**APZ42_025595 Proteasome subunit beta in Daphnia magna [A0A0P5VFR9]**

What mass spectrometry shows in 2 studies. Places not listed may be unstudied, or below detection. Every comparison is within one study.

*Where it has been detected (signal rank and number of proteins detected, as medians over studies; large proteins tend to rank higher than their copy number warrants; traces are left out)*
gut — no. 420 of 5000 (1 study)
whole body — no. 400 of 4400 (1 study)
whole organism — no. 750 of 2300 (1 study)